## At3g26720 – Alpha-mannosidase At3g26720, Arabidopsis thaliana

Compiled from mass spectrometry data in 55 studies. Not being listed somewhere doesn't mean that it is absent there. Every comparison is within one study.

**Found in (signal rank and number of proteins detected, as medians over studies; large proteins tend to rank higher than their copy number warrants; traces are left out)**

* leaf epidermis (Arabidopsis thaliana with Fusarium graminearum)  rank 340 of 3600 (1 study)
* leaf epidermis  rank 450 of 3700 (1 study)
* seed  rank 340 of 1400 (3 studies, 330 to 450)
* root  rank 1000 of 5700 (6 studies, 360 to 1500)
* cultured cells  rank 1300 of 5100 (2 studies, 990 to 1600)
* seedling  rank 1200 of 4000 (19 studies, middle half 1100 to 1700)
* leaf trichomes  rank 650 of 940 (1 study)
* dry seed  rank 1200 of 2800 (1 study)
* whole plant  rank 1500 of 4600 (5 studies, 1100 to 2100)
* cell suspension culture  rank 1600 of 4800 (1 study)
* shoot  rank 1600 of 4400 (5 studies, 1300 to 1900)
* leaf  rank 1400 of 3100 (8 studies, middle half 1300 to 1500)
* seedling (Arabidopsis thaliana with Actinacidiphila cocklensis)  rank 1400 of 2400 (1 study)
* seedling (Arabidopsis thaliana with Actinacidiphila bryophytorum)  rank 1400 of 2400 (1 study)
* rosette  rank 2100 of 4600 (2 studies, 1700 to 2500)
* mature pollen  rank 2400 of 3700 (1 study)

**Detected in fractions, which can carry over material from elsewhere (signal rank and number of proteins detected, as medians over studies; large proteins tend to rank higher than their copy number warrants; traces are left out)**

* leaf apoplast, apoplastic fluid (Arabidopsis thaliana with Albugo laibachii)  rank 120 of 2000 (1 study)
* leaf apoplast, apoplastic fluid  rank 130 of 1400 (2 studies, 78 to 180)
* leaf apoplast, apoplastic fluid (Arabidopsis thaliana with Albugo candida)  rank 200 of 2000 (1 study)
* leaf, apoplastic fluid  rank 220 of 1300 (1 study)
* hypocotyl, cytosol  rank 450 of 2900 (1 study)
* seed, monosomes  rank 850 of 6300 (1 study)
* leaf, cell wall  rank 550 of 2300 (1 study)
* seed, polysomes  rank 1100 of 5300 (1 study)

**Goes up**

* 10 mM KNO3 vs 1 mM KNO3, in Col-0 wild type — roots of 11-day-old Arabidopsis thaliana seedlings — 1.6-fold (n=4)
* bpg2 mutant with heterozygous uS10c deletion vs wild type — 3-day-old Arabidopsis thaliana seedlings — 1.7-fold (n=3)
* light-grown vs dark-grown — Arabidopsis thaliana cell suspension cultures — 1.7-fold (n=4)
* carbon starvation vs control with carbon — Arabidopsis thaliana Col-0 plants — 2.5-fold (n=4)
* carbon starvation vs control with carbon, in atg5 knockout — Arabidopsis thaliana plants — 1.7-fold (n=4)
* carbon starvation vs control with carbon, in atg8 nine-gene mutant — Arabidopsis thaliana plants — 1.8-fold (n=4)

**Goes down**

* proUBQ10::sfGFP-MfnG (OMY-producing) vs wild type — roots of 14-day-old Arabidopsis thaliana seedlings grown on MS Gelzan plates — 1.5-fold (n=3)
* cold acclimation vs non-acclimated — apoplastic cell wall-associated proteins extracted with CaCl2 from rosettes of Arabidopsis thaliana accession Col-0 — 2.6-fold (n=4)
* 48 h vs 26 h after imbibition — seeds of Arabidopsis thaliana Col-0 — 4.8-fold (n=3)